# yjiL – Uncharacterized protein YjiL, Escherichia coli

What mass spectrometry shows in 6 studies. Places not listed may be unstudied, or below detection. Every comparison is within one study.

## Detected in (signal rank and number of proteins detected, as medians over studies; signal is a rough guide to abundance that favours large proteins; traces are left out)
* biofilm	#1600 of 2400 (1 study)
* cultured cells	#1600 of 2400 (4 studies, 1200 to 1900)

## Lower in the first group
* fur deletion vs wild type, anaerobic growth — uropathogenic Escherichia coli CFT073 cells grown in MOPS glucose minimal medium — 3.4× (n=3)
* fur ryhB double deletion vs wild type, anaerobic growth — uropathogenic Escherichia coli CFT073 cells grown in MOPS glucose minimal medium — 1.9× (n=3)
* fur deletion vs wild type, anaerobic growth — Escherichia coli K-12 MG1655 cells grown in MOPS glucose minimal medium — 2.5× (n=3)
* nitroxoline-resistant mutant M1 vs wild type — Escherichia coli ATCC 25922 grown to early stationary phase in Mueller-Hinton broth — 2× (n=4)